Dihydromonapterin reductase (folM), Escherichia coli

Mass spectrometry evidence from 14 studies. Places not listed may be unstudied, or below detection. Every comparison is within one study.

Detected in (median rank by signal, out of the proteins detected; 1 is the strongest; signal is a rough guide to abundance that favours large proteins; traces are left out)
- biofilm — no. 790 of 2400 (1 study)
- cultured cells — no. 1300 of 2500 (9 studies, middle half 1100 to 1600)
- biofilm (Proteus mirabilis with Escherichia coli) — no. 3400 of 5300 (1 study)
- biofilm (Proteus mirabilis with Escherichia coli with Enterococcus faecalis) — no. 3700 of 5700 (1 study)

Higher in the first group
- ssrA deletion vs wild type, mid-log in LB — Escherichia coli BW25113 cultures — 1.6x (n=3)
- ssrA deletion vs wild type, mid-log in LB — Escherichia coli MG1655 cultures — 2.1x (n=3)
- 90 min outgrowth vs stationary phase (0 min) — Escherichia coli K-12 cells growing in LB — 3.1x (n=2)

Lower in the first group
- editing-deficient IleRS vs wild-type IleRS, both with clpB deletion and valine added — Escherichia coli K-12 cells — 1.6x (n=4)
- editing-deficient IleRS vs wild-type IleRS, both with clpB deletion and norvaline added — Escherichia coli K-12 cells — 1.6x (n=4)
- cystobactamid-resistant mutant vs wild type — Escherichia coli clinical isolate 2 cultured to early stationary phase — 1.7x (n=4)
- K4M-derived strains (cnFDH) vs K4e parent (psFDH), during mevalonate production — formatotrophic engineered Escherichia coli strains carrying a mevalonate pathway plasmid, grown on formate and glucose — 4.8x (n=4)
- K4M* strain vs K4e parental strain, during mevalonate production — engineered formatotrophic Escherichia coli K4 strains carrying the mevalonate pathway plasmid — 5.6x (n=4)
- evolved K4Me1 vs K4e parental strain, during mevalonate production — engineered formatotrophic Escherichia coli K4 strains carrying the mevalonate pathway plasmid — 4.2x (n=4)
- evolved K4Me2 vs K4e parental strain, during mevalonate production — engineered formatotrophic Escherichia coli K4 strains carrying the mevalonate pathway plasmid — quantified only in K4e parent (n=4)
- K4M* strain vs K4e parental strain — engineered formatotrophic Escherichia coli K4 strains — 6.9x (n=3); this study has 2 more such comparisons
- tolC ybjP double deletion vs wild type, stationary phase — Escherichia coli BW25113 cells grown in Mueller Hinton broth, stationary phase — 1.5x (n=3)